Title: Arabidopsis thaliana ATPC1 (ATP synthase gamma chain 1, chloroplastic)

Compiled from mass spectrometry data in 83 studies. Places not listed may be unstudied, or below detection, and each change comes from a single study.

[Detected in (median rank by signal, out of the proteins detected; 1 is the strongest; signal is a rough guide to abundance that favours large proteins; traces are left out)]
• shoot [#56 of 4100 (6 studies, 30 to 280)]
• seedling (Arabidopsis thaliana with Actinacidiphila bryophytorum) [#45 of 2400 (1 study)]
• seedling (Arabidopsis thaliana with Actinacidiphila cocklensis) [#46 of 2400 (1 study)]
• whole plant [#77 of 4600 (5 studies, 29 to 1000)]
• leaf [#57 of 2100 (17 studies, middle half 36 to 81)]
• rosette [#66 of 2500 (5 studies, 29 to 190)]
• seedling [#83 of 3800 (21 studies, middle half 52 to 230)]
• leaf epidermis (Arabidopsis thaliana with Fusarium graminearum) [#110 of 3600 (1 study)]
• leaf epidermis [#150 of 3700 (1 study)]
• seed [#1000 of 4600 (2 studies, 800 to 1200)]
• dry seed [#1300 of 2800 (1 study)]
• cultured cells [#1500 of 3500 (1 study)]
• cell suspension culture [#1800 of 4800 (1 study)]
• root [#1800 of 4800 (3 studies, 740 to 2700)]
• phyllosphere (Methylobacterium extorquens with Arabidopsis thaliana) [#1400 of 2200 (1 study)]

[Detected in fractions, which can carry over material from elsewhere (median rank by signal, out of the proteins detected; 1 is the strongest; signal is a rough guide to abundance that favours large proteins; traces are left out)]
• leaf, thylakoid BN-PAGE band 3 [#3 of 380 (1 study)]
• thylakoid, stroma lamellae [#6 of 410 (1 study)]
• leaf, soluble fraction [#18 of 2000 (2 studies, 11 to 26)]
• leaf, chloroplasts [#18 of 1400 (1 study)]
• chloroplasts [#24 of 2000 (2 studies, 20 to 29)]
• leaf, thylakoid BN-PAGE band 2 [#14 of 440 (1 study)]
• leaf, thylakoid BN-PAGE band 1 [#16 of 460 (1 study)]
• leaf, thylakoid membranes [#25 of 1100 (3 studies, 13 to 39)]
• shoot, thylakoids [#39 of 2600 (1 study)]
• thylakoid, grana [#26 of 240 (1 study)]
• leaf, plasmodesmata [#32 of 150 (1 study)]
• leaf nuclei, nuclear extract [#120 of 1600 (1 study)]
• leaf, membranes [#150 of 2000 (2 studies, 130 to 180)]
• leaf, cell wall [#170 of 2300 (1 study)]
• inflorescence, nuclei-enriched extract [#230 of 3200 (1 study)]
• root, plasma membrane [#360 of 4800 (1 study)]
• leaf, ammonium sulfate fraction [#320 of 1300 (1 study)]
• seed, monosomes [#1000 of 6300 (1 study)]
• hypocotyl, cytosol [#800 of 2900 (1 study)]
• seed, polysomes [#1600 of 5300 (1 study)]

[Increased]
• YFP-AFP2 overexpression vs dwa1 dwa2 double mutant, both in dwa1 dwa2 background, in dry seeds of Arabidopsis thaliana: 3.3x (n=3)
• imbibed (48 h) vs freshly harvested seeds, polysomal fraction, in seeds of Arabidopsis thaliana accession Col-0: 5.1x (n=3)
• 8 h white light vs 0 h (etiolated), in whole seedlings of Arabidopsis thaliana Col-0 grown 3 days in the dark: 1.6x (n=3)
• 24 h white light vs 0 h (etiolated), in whole seedlings of Arabidopsis thaliana Col-0 grown 3 days in the dark: 6x (n=3)
• 48 h white light vs 0 h (etiolated), in whole seedlings of Arabidopsis thaliana Col-0 grown 3 days in the dark: 14x (n=3)
• 72 h white light vs 0 h (etiolated), in whole seedlings of Arabidopsis thaliana Col-0 grown 3 days in the dark: 29x (n=3)
• 96 h white light vs 0 h (etiolated), in whole seedlings of Arabidopsis thaliana Col-0 grown 3 days in the dark: 32x (n=3)
• light-grown vs dark-grown, in Arabidopsis thaliana cell suspension cultures: 2.8x (n=4)

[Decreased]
• combined high light and chilling stress (72 h) vs control conditions, in Col-0, in rosette leaves of Arabidopsis thaliana Col-0 plants: 2x (n=3)
• iron deficiency vs control, in rosette leaves of hydroponically grown Arabidopsis thaliana Col-0 plants: 1.6x (n=4)
• simultaneous copper and iron deficiency vs control, in rosette leaves of hydroponically grown Arabidopsis thaliana Col-0 plants: 1.7x (n=4)
• gun1-101 clpc1 double mutant (20 days) vs wild type (11 days), in seedlings of Arabidopsis thaliana Col-0: 3.2x (n=3)
• bpg2-2 mutant vs wild type, in 3-day-old Arabidopsis thaliana seedlings: 2.4x (n=3)
• bpg2 mutant with heterozygous uS10c deletion vs wild type, in 3-day-old Arabidopsis thaliana seedlings: 4.3x (n=3)
• 150 mM NaCl for 2 days vs untreated, in Col-0, in seedlings of Arabidopsis thaliana Col-0: 1.6x (n=3)
• lincomycin vs untreated, in Col-0, in 6-day-old Arabidopsis thaliana Col-0 seedlings: 60x (n=3)
• lincomycin vs untreated, in gun1-102 mutant, in 6-day-old Arabidopsis thaliana gun1-102 mutant seedlings: 89x (n=3)
• var1-1 mutant vs wild type, under cold stress at 12 °C, in whole Arabidopsis thaliana plants: 12x (n=3)
• nitrogen starvation vs control with nitrogen, in Arabidopsis thaliana Col-0 plants: 2.4x (n=4)
• nitrogen starvation vs control with nitrogen, in atg5 knockout, in Arabidopsis thaliana plants: 5.7x (n=4)
• nitrogen starvation vs control with nitrogen, in atg7 knockout, in Arabidopsis thaliana plants: 5.4x (n=4)
• nitrogen starvation vs control with nitrogen, in atg8 nine-gene mutant, in Arabidopsis thaliana plants: 4.7x (n=4)

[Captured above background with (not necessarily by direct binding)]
• SAG101-YFP pull-down vs YFP alone, in GFP-trap pull-downs from rosette leaves of Arabidopsis thaliana 6 h after Pf0-1 avrRps4 infiltration: 3.2x (n=4)
• TPLATE-SWM-GFP pull-down vs Col-0 control, in anti-GFP pull-downs from 4-day-old Arabidopsis thaliana seedlings: 11x (n=3)
• SWP73A-YFP pull-down vs YFP-only control, in anti-GFP pull-downs from three-week-old Arabidopsis thaliana plants: 2.2x (n=6)
• SWP73B-YFP pull-down vs YFP-only control, in anti-GFP pull-downs from three-week-old Arabidopsis thaliana plants: 2x (n=6)
• ERC1-TurboID pull-down vs TurboID alone, in streptavidin pull-downs of biotinylated proteins from Arabidopsis thaliana seedlings expressing TurboID: 3x (n=3)
• 5PCP-InsP5 bead pull-down vs control beads, in shoots of 3-week-old Arabidopsis thaliana seedlings: 2.2x (n=2)